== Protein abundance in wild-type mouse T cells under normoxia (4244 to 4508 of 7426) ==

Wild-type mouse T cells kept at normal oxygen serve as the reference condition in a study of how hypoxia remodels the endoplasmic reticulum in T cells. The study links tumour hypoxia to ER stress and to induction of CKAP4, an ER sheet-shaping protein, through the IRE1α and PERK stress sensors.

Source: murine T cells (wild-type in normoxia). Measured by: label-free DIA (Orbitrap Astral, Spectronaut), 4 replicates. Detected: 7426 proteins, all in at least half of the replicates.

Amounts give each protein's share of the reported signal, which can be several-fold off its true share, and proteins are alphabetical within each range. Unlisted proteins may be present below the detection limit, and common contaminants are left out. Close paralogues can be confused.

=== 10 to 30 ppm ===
Symbol	Protein id	Protein name
Abcb1b	P06795	ATP-dependent translocase ABCB1
Abhd10	Q6PE15	Palmitoyl-protein thioesterase ABHD10, mitochondrial
Abhd16a	Q9Z1Q2	Phosphatidylserine lipase ABHD16A
Acot11	Q8VHQ9	Acyl-coenzyme A thioesterase 11
Acox1	Q9R0H0	Peroxisomal acyl-coenzyme A oxidase 1
Acox3	Q9EPL9	Peroxisomal acyl-coenzyme A oxidase 3
Actr5	Q80US4	Actin-related protein 5
Adam8	Q05910	Disintegrin and metalloproteinase domain-containing protein 8
Ahdc1	Q6PAL7	Transcription factor Gibbin
Alcam	Q61490	CD166 antigen
Aldh4a1	Q8CHT0	Delta-1-pyrroline-5-carboxylate dehydrogenase, mitochondrial
Alg11	Q3TZM9	GDP-Man:Man(3)GlcNAc(2)-PP-Dol alpha-1,2-mannosyltransferase
Ankrd27	Q3UMR0	Ankyrin repeat domain-containing protein 27
Appl2	Q8K3G9	DCC-interacting protein 13-beta
Arid3a	Q62431	AT-rich interactive domain-containing protein 3A
Arln	Q99M08	Sarcoplasmic/endoplasmic reticulum calcium ATPase regulator ARLN
Asb6	Q91ZU1	Ankyrin repeat and SOCS box protein 6
Atp6ap2	Q9CYN9	Renin receptor
Bmi1	P25916	Polycomb complex protein BMI-1
Bnip3	O55003	BCL2/adenovirus E1B 19 kDa protein-interacting protein 3
Borcs7	Q9CRC6	BLOC-1-related complex subunit 7
Bpnt2	Q80V26	Golgi-resident adenosine 3',5'-bisphosphate 3'-phosphatase
Btg1	P62325	Protein BTG1
Casp1	P29452	Caspase-1
Casp2	P29594	Caspase-2
Casp7	P97864	Caspase-7
Cbll1	Q9JIY2	E3 ubiquitin-protein ligase Hakai
Cbr4	Q91VT4	3-oxoacyl-[acyl-carrier-protein] reductase
Ccdc59	Q8R2N0	Thyroid transcription factor 1-associated protein 26
Ccnb2	P30276	G2/mitotic-specific cyclin-B2
Ccnl2	Q9JJA7	Cyclin-L2
Cdan1	Q8CC12	Codanin-1
Cdc45	Q9Z1X9	Cell division control protein 45 homolog
Cenpo	Q8K015	Centromere protein O
Cep250	Q60952	Centrosome-associated protein CEP250
Cep97	Q9CZ62	Centrosomal protein of 97 kDa
Ciao2a	Q9DCL2	Cytosolic iron-sulfur assembly component 2A
Ckap2	Q3V1H1	Cytoskeleton-associated protein 2
Clptm1l	Q8BXA5	Lipid scramblase CLPTM1L
Cog6	Q8R3I3	Conserved oligomeric Golgi complex subunit 6
Commd9	Q8K2Q0	COMM domain-containing protein 9
Cpt2	P52825	Carnitine O-palmitoyltransferase 2, mitochondrial
Crbn	Q8C7D2	Protein cereblon
Creg1	O88668	Protein CREG1
Crocc	Q8CJ40	Rootletin
Crybg3	Q80W49	Beta/gamma crystallin domain-containing protein 3
Csnk1g3	Q8C4X2	Casein kinase I isoform gamma-3
Cst3	P21460	Cystatin-C
Ctss	O70370	Cathepsin S
Custos	Q3UY34	Protein CUSTOS
Cux1	P53564	Homeobox protein cut-like 1
Dcp2	Q9CYC6	m7GpppN-mRNA hydrolase
Ddah2	Q99LD8	Putative hydrolase DDAH2
Dennd11	Q3UHG7	DENN domain-containing protein 11
Dhx57	Q6P5D3	Putative ATP-dependent RNA helicase DHX57
Diaph2	O70566	Protein diaphanous homolog 2
Dnajc19	Q9CQV7	Mitochondrial import inner membrane translocase subunit TIM14
Dnase2	P56542	Deoxyribonuclease-2-alpha
Dph7	Q9CYU6	Diphthine methyltransferase
Eeig1	Q78T81	Early estrogen-induced gene 1 protein
Eif1b	Q9CXU9	Eukaryotic translation initiation factor 1b
Elof1	P60003	Transcription elongation factor 1 homolog
Ep300	B2RWS6	Histone acetyltransferase p300
Epn1	Q80VP1	Epsin-1
Ercc3	P49135	General transcription and DNA repair factor IIH helicase/translocase subunit XPB
Espl1	P60330	Separin
Etnk1	Q9D4V0	Ethanolamine kinase 1
Fadd	Q61160	FAS-associated death domain protein
Fam118b	Q8C569	Protein FAM118B
Fam169b	Q8CHT6	Protein FAM169B
Fam32a	Q9CR80	Protein FAM32A
Fam91a1	Q3UVG3	Protein FAM91A1
Fancd2	Q80V62	Fanconi anemia group D2 protein homolog
Fbxl8	Q8CIG9	F-box/LRR-repeat protein 8
Fgd3	O88842	FYVE, RhoGEF and PH domain-containing protein 3
Fibp	Q9JI19	Acidic fibroblast growth factor intracellular-binding protein
Foxk2	Q3UCQ1	Forkhead box protein K2
Fra10ac1	Q8BP78	Protein FRA10AC1 homolog
Ftl1	P29391	Ferritin light chain 1
Fut8	Q9WTS2	Alpha-(1,6)-fucosyltransferase
Gen1	Q8BMI4	Flap endonuclease GEN homolog 1
Gins1	Q9CZ15	DNA replication complex GINS protein PSF1
Glipr1	Q9CWG1	Glioma pathogenesis-related protein 1
Gnl3l	Q6PGG6	Guanine nucleotide-binding protein-like 3-like protein
Golga7	Q91W53	Golgin subfamily A member 7
Golm1	Q91XA2	Golgi membrane protein 1
Golph3l	Q8R088	Golgi phosphoprotein 3-like
Gtf2h1	Q9DBA9	General transcription factor IIH subunit 1
Gtf2h4	O70422	General transcription factor IIH subunit 4
Gtf3c2	Q8BL74	General transcription factor 3C polypeptide 2
H2-Q8	P14430	H-2 class I histocompatibility antigen, Q8 alpha chain
Hars2	Q99KK9	Histidine--tRNA ligase, mitochondrial
Haus8	Q99L00	HAUS augmin-like complex subunit 8
Hivep3	A2A884	Transcription factor HIVEP3
Hook3	Q8BUK6	Protein Hook homolog 3
Hpse	Q6YGZ1	Heparanase
Hsd17b11	Q9EQ06	Estradiol 17-beta-dehydrogenase 11
Il12rb1	Q60837	Interleukin-12 receptor subunit beta-1
Il18r1	Q61098	Interleukin-18 receptor 1
Il2rg	P34902	Cytokine receptor common subunit gamma
Ilvbl	Q8BU33	2-hydroxyacyl-CoA lyase 2
Inf2	Q0GNC1	Inverted formin-2
Itgb3	O54890	Integrin beta-3
Itm2b	O89051	Integral membrane protein 2B
Jade3	Q6IE82	Protein Jade-3
Kif20b	Q80WE4	Kinesin-like protein KIF20B
Klf13	Q9JJZ6	Krueppel-like factor 13
Knop1	Q9Z2Q2	Lysine-rich nucleolar protein 1
Lancl2	Q9JJK2	LanC-like protein 2
Lef1	P27782	Lymphoid enhancer-binding factor 1
Lgals9	O08573	Galectin-9
Lin54	Q571G4	Protein lin-54 homolog
Llgl1	Q80Y17	Lethal(2) giant larvae protein homolog 1
Lpcat4	Q6NVG1	Lysophospholipid acyltransferase LPCAT4
Lpgat1	Q91YX5	Acyl-CoA:lysophosphatidylglycerol acyltransferase 1
Lpp	Q8BFW7	Lipoma-preferred partner homolog
Lrrc20	Q8CI70	Leucine-rich repeat-containing protein 20
Lrrc8a	Q80WG5	Volume-regulated anion channel subunit LRRC8A
Mad2l1bp	Q9DCX1	MAD2L1-binding protein
Mafg	O54790	Transcription factor MafG
Map3k7	Q62073	Mitogen-activated protein kinase kinase kinase 7
Mbnl3	Q8R003	Muscleblind-like protein 3
Mboat7	Q8CHK3	Membrane-bound acylglycerophosphatidylinositol O-acyltransferase MBOAT7
Med10	Q9CXU0	Mediator of RNA polymerase II transcription subunit 10
Med12	A2AGH6	Mediator of RNA polymerase II transcription subunit 12
Med29	Q9DB91	Mediator of RNA polymerase II transcription subunit 29
Med9	Q8VCS6	Mediator of RNA polymerase II transcription subunit 9
Mettl14	Q3UIK4	N(6)-adenosine-methyltransferase non-catalytic subunit METTL14
Mettl3	Q8C3P7	N(6)-adenosine-methyltransferase catalytic subunit METTL3
Mff	Q6PCP5	Mitochondrial fission factor
Mios	Q8VE19	GATOR2 complex protein MIOS
Mipep	A6H611	Mitochondrial intermediate peptidase
Mpi	Q924M7	Mannose-6-phosphate isomerase
Mrgbp	Q9DAT2	MRG/MORF4L-binding protein
Mrpl30	Q9D7N6	Large ribosomal subunit protein uL30m
Mrps12	O35680	Small ribosomal subunit protein uS12m
Mrps28	Q9CY16	Small ribosomal subunit protein bS1m
Mtmr2	Q9Z2D1	Phosphatidylinositol-3,5-bisphosphate 3-phosphatase MTMR2
Mvk	Q9R008	Mevalonate kinase
Myo1e	E9Q634	Unconventional myosin-Ie
Naa11	Q3UX61	N-alpha-acetyltransferase 11
Nadk2	Q8C5H8	NAD kinase 2, mitochondrial
Ncf1	Q09014	Neutrophil cytosol factor 1
Ncoa6	Q9JL19	Nuclear receptor coactivator 6
Nkiras2	Q9CR56	NF-kappa-B inhibitor-interacting Ras-like protein 2
Nr3c1	P06537	Glucocorticoid receptor
Nsmce1	Q9D720	Non-structural maintenance of chromosomes element 1 homolog
Ntaq1	Q80WB5	Protein N-terminal glutamine amidohydrolase
Nup42	Q8CIC2	Nucleoporin NUP42
Ogfod3	Q9D136	2-oxoglutarate and iron-dependent oxygenase domain-containing protein 3
Ovca2	Q9D7E3	Esterase OVCA2
Pdpr	Q7TSQ8	Pyruvate dehydrogenase phosphatase regulatory subunit, mitochondrial
Pdrg1	P59048	p53 and DNA damage-regulated protein 1
Pdzd8	B9EJ80	PDZ domain-containing protein 8
Pecr	Q99MZ7	Peroxisomal trans-2-enoyl-CoA reductase
Pex11b	Q9Z210	Peroxisomal membrane protein 11B
Pex39	Q9D727	Peroxisomal biogenesis factor 39
Pex6	Q99LC9	Peroxisomal ATPase PEX6
Phactr4	Q501J7	Phosphatase and actin regulator 4
Phf23	Q8BSN5	PHD finger protein 23
Pi4k2a	Q2TBE6	Phosphatidylinositol 4-kinase type 2-alpha
Pithd1	Q8BWR2	PITH domain-containing protein 1
Plekhf2	Q91WB4	Pleckstrin homology domain-containing family F member 2
Poglut2	Q9JHP7	Protein O-glucosyltransferase 2
Polr1f	Q78WZ7	DNA-directed RNA polymerase I subunit RPA43
Ppcs	Q8VDG5	Phosphopantothenate--cysteine ligase
Pphln1	Q8K2H1	Periphilin-1
Ppox	P51175	Protoporphyrinogen oxidase
Prcp	Q7TMR0	Lysosomal Pro-X carboxypeptidase
Prkcb	P68404	Protein kinase C beta type
Prpf39	Q8K2Z2	Pre-mRNA-processing factor 39
Psrc1	Q9D0P7	Proline/serine-rich coiled-coil protein 1
Pwwp3a	Q6DID5	PWWP domain-containing DNA repair factor 3A
Pxk	Q8BX57	PX domain-containing protein kinase-like protein
Q9CR55	Q9CR55	UPF0547 protein C16orf87 homolog
Rabgef1	Q9JM13	Rab5 GDP/GTP exchange factor
Rad1	Q9QWZ1	Cell cycle checkpoint protein RAD1
Rai1	Q61818	Retinoic acid-induced protein 1
Ralgapa2	A3KGS3	Ral GTPase-activating protein subunit alpha-2
Ralgapb	Q8BQZ4	Ral GTPase-activating protein subunit beta
Rap2b	P61226	Ras-related protein Rap-2b
Rftn1	Q6A0D4	Raftlin
Rint1	Q8BZ36	RAD50-interacting protein 1
Rmc1	Q8VC42	Regulator of MON1-CCZ1 complex
Rps6ka5	Q8C050	Ribosomal protein S6 kinase alpha-5
Rrad	O88667	GTP-binding protein RAD
Rybp	Q8CCI5	RING1 and YY1-binding protein
Saraf	Q8R3Q0	Store-operated calcium entry-associated regulatory factor
Sars2	Q9JJL8	Serine--tRNA ligase, mitochondrial
Sco2	Q8VCL2	Protein SCO2 homolog, mitochondrial
Scoc	Q78YZ6	Short coiled-coil protein
Sdhaf2	Q8C6I2	Succinate dehydrogenase assembly factor 2, mitochondrial
Secisbp2	Q3U1C4	Selenocysteine insertion sequence-binding protein 2
Selenoo	Q9DBC0	Protein adenylyltransferase SelO, mitochondrial
Setd2	E9Q5F9	Histone-lysine N-methyltransferase SETD2
Setdb1	O88974	Histone-lysine N-methyltransferase SETDB1
Sgf29	Q9DA08	SAGA-associated factor 29
Sgo2a	Q7TSY8	Shugoshin 2A
Sh2d3c	Q9QZS8	SH2 domain-containing protein 3C
Sirt1	Q923E4	NAD-dependent protein deacetylase sirtuin-1
Sirt7	Q8BKJ9	NAD-dependent protein deacetylase sirtuin-7
Slain2	Q8CI08	SLAIN motif-containing protein 2
Smarca2	Q6DIC0	SWI/SNF-related matrix-associated actin-dependent regulator of chromatin subfamily A member 2
Smg8	Q8VE18	Nonsense-mediated mRNA decay factor SMG8
Smpd2	O70572	Sphingomyelin phosphodiesterase 2
Snap23	O09044	Synaptosomal-associated protein 23
Spag5	Q7TME2	Sperm-associated antigen 5
Spin1	Q61142	Spindlin-1
Supv3l1	Q80YD1	ATP-dependent RNA helicase SUPV3L1, mitochondrial
Tab1	Q8CF89	TGF-beta-activated kinase 1 and MAP3K7-binding protein 1
Tada1	Q99LM9	Transcriptional adapter 1
Taf1	Q80UV9	Transcription initiation factor TFIID subunit 1
Taf10	Q8K0H5	Transcription initiation factor TFIID subunit 10
Tarbp2	P97473	RISC-loading complex subunit TARBP2
Tasor	Q69ZR9	Protein TASOR
Tbc1d10a	P58802	TBC1 domain family member 10A
Telo2	Q9DC40	Telomere length regulation protein TEL2 homolog
Tent4b	Q68ED3	Terminal nucleotidyltransferase 4B
Tfb1m	Q8JZM0	Dimethyladenosine transferase 1, mitochondrial
Thg1l	Q9CY52	Probable tRNA(His) guanylyltransferase
Timm23	Q9WTQ8	Mitochondrial import inner membrane translocase subunit Tim23
Tjap1	Q9DCD5	Tight junction-associated protein 1
Tle5	P63002	TLE family member 5
Tlk2	O55047	Serine/threonine-protein kinase tousled-like 2
Tmco6	Q8BQX5	Transmembrane and coiled-coil domain-containing protein 6
Tmem205	Q91XE8	Transmembrane protein 205
Tmem9b	Q9JJR8	Transmembrane protein 9B
Tnik	P83510	Traf2 and NCK-interacting protein kinase
Tor1b	Q9ER41	Torsin-1B
Traf6	P70196	TNF receptor-associated factor 6
Trappc6b	Q9D289	Trafficking protein particle complex subunit 6B
Trim56	Q80VI1	E3 ubiquitin-protein ligase TRIM56
Trmt11	Q9CWH5	tRNA (guanine(10)-N(2))-methyltransferase TRMT11
Tstd2	Q3U269	Thiosulfate sulfurtransferase/rhodanese-like domain-containing protein 2
Tstd3	Q9D0B5	Thiosulfate sulfurtransferase/rhodanese-like domain-containing protein 3
Ttc7a	Q8BGB2	Tetratricopeptide repeat protein 7A
Ttf1	Q62187	Transcription termination factor 1
Ttk	P35761	Dual specificity protein kinase TTK
Tubgcp4	Q9D4F8	Gamma-tubulin complex component 4
Txnl4a	P83877	Thioredoxin-like protein 4A
Txnrd2	Q9JLT4	Thioredoxin reductase 2, mitochondrial
Tyw5	A2RSX7	tRNA wybutosine-synthesizing protein 5
Ubash3b	Q8BGG7	Ubiquitin-associated and SH3 domain-containing protein B
Ube4a	E9Q735	Ubiquitin conjugation factor E4 A
Ubl7	Q91W67	Ubiquitin-like protein 7
Uchl1	Q9R0P9	Ubiquitin carboxyl-terminal hydrolase isozyme L1
Upp1	P52624	Uridine phosphorylase 1
Urm1	Q9D2P4	Ubiquitin-related modifier 1
Use1	Q9CQ56	Vesicle transport protein USE1
Vma21	Q78T54	Vacuolar ATPase assembly integral membrane protein Vma21
Vps11	Q91W86	Vacuolar protein sorting-associated protein 11 homolog
Vps26c	O35075	Vacuolar protein sorting-associated protein 26C
Vps33a	Q9D2N9	Vacuolar protein sorting-associated protein 33A
Wdr73	Q9CWR1	Integrator complex assembly factor WDR73
Yars2	Q8BYL4	Tyrosine--tRNA ligase, mitochondrial
Yeats4	Q9CR11	YEATS domain-containing protein 4
Yipf4	Q8C407	Protein YIPF4
Ythdc2	B2RR83	3'-5' RNA helicase YTHDC2
Zcchc7	B1AX39	Zinc finger CCHC domain-containing protein 7
Zeb1	Q64318	Zinc finger E-box-binding homeobox 1
Zfyve16	Q80U44	Zinc finger FYVE domain-containing protein 16
Zmym4	A2A791	Zinc finger MYM-type protein 4
Znf326	O88291	DBIRD complex subunit ZNF326
Znf512	Q69Z99	Zinc finger protein 512
Znf654	Q9DAU9	Zinc finger protein 654